Title: ridA – 2-iminobutanoate/2-iminopropanoate deaminase in Escherichia coli [P0AF93]

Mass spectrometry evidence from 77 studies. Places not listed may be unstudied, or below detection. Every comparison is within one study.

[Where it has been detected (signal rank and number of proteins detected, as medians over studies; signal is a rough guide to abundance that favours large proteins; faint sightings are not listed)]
- biofilm (Proteus mirabilis with Escherichia coli with Enterococcus faecalis): #66 of 5700 (1 study)
- biofilm (Proteus mirabilis with Escherichia coli): #91 of 5300 (1 study)
- biofilm: #90 of 2100 (2 studies, 27 to 150)
- cultured cells (Escherichia coli with Escherichia phage hildybeyeler): #100 of 2400 (1 study)
- cultured cells: #180 of 1700 (64 studies, middle half 120 to 250)
- cultured cells (Escherichia coli with Escherichia virus T7): #310 of 2700 (1 study)
- cultured cells (Escherichia coli with Piromyces finnis): #300 of 1600 (1 study)
- adhered cells: #270 of 1000 (1 study)
- cultured cells (Escherichia coli with Eggerthella lenta): #310 of 1300 (1 study)
- SNU-C5 cells (Homo sapiens with Escherichia coli): #4600 of 9100 (1 study)

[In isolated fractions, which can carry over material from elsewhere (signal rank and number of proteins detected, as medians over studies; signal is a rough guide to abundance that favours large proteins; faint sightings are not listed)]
- cultured cells, soluble fraction: #70 of 2100 (1 study)
- cultured cells, Tris-soluble fraction: #57 of 830 (1 study)
- cultured cells, insoluble fraction: #110 of 2000 (2 studies, 65 to 160)
- cultured cells, protein aggregates: #220 of 2400 (1 study)
- cultured cells, ribosomes: #140 of 660 (1 study)
- culture medium (Escherichia phage lambda with Escherichia coli): #260 of 1500 (1 study)
- cultured cells, 20S particles: #260 of 1100 (1 study)

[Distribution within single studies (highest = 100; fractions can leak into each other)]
- fractions of cultured cells: Tris-soluble fraction 100, Tris/Triton X-100-soluble fraction 3

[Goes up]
- 90 min outgrowth vs stationary phase (0 min), in Escherichia coli K-12 cells growing in LB: 1.7× (n=2)
- exponential phase vs lag phase, in Escherichia coli K-12 DH5α cells grown in M9LB medium: 1.7× (n=3)
- exponential phase vs lag phase, in OOPS interphase (protein-RNA adducts) from UV-cross-linked Escherichia coli K-12 DH5α cells grown in M9LB medium: 1.4× (n=3)
- early stationary phase vs exponential phase, in OOPS interphase (protein-RNA adducts) from UV-cross-linked Escherichia coli K-12 DH5α cells grown in M9LB medium: 1.4× (n=3)
- glucose plus casamino acids vs glucose only, wild type, in Escherichia coli BW25113 cells grown in M9 minimal medium: 1.8× (n=3)
- glucose plus casamino acids vs glucose only, strain LY177, in Escherichia coli cells grown in M9 minimal medium: 1.8× (n=3)
- tolC ybjP double deletion vs wild type, exponential phase, in Escherichia coli BW25113 cells grown in Mueller Hinton broth, exponential phase: 1.9× (n=3)
- EPEC-0 infection (2 h) vs uninfected, in human SNU-C5 colorectal cancer cells: 12× (n=2)
- EPEC-1 infection (2 h) vs uninfected, in human SNU-C5 colorectal cancer cells: 58× (n=2)
- EPEC-2 infection (2 h) vs uninfected, in human SNU-C5 colorectal cancer cells: 52× (n=2)
- EPEC-1 TirAA infection (2 h) vs uninfected, in human SNU-C5 colorectal cancer cells: 73× (n=2)

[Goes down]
- periplasmic hGH production (DsbA signal peptide) vs empty vector, in Escherichia coli W3110 Δrha cells carrying a rhamnose-inducible expression vector, grown in LB: 7.4× (n=3)
- periplasmic hGH production (Hbp signal peptide) vs empty vector, in Escherichia coli W3110 Δrha cells carrying a rhamnose-inducible expression vector, grown in LB: 9.4× (n=3)
- periplasmic hGH production (OmpA signal peptide) vs empty vector, in Escherichia coli W3110 Δrha cells carrying a rhamnose-inducible expression vector, grown in LB: 6.1× (n=3)
- periplasmic hGH production (PhoA signal peptide) vs empty vector, in Escherichia coli W3110 Δrha cells carrying a rhamnose-inducible expression vector, grown in LB: 3.7× (n=3)
- 5x rnpA49 amplification vs rnpA49 parent, both at 40 C, in Escherichia coli K-12 MG1655 cultures: 1.3× (n=2)
- evolved K4Me1 vs K4e parental strain, during mevalonate production, in engineered formatotrophic Escherichia coli K4 strains carrying the mevalonate pathway plasmid: 1.5× (n=4)
- argR deletion vs wild type, both in glucose plus casamino acids, in Escherichia coli BW25113 cells grown in M9 minimal medium: 1.6× (n=3)
- evolved clones after 18 rounds of adaptive evolution vs starting unevolved strain, in engineered fermentation-deficient Escherichia coli CM15 strain expressing the rBOX fatty-alcohol pathway, grown on glucose in M9 medium: 2.2× (n=3)

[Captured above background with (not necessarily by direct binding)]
- DXPS-ABP 1 adduct pull-down vs biotin control, in pull-downs from Escherichia coli MG1655 lysate with immobilized DXPS-ABP 1 adducts: 2.5× (n=3, technical repeats)

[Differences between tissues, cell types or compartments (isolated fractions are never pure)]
- Tris/Triton X-100-soluble fraction vs Tris-soluble fraction, in Escherichia coli K-12 MG1655 cells grown in LB to early stationary phase: 23× lower (n=3)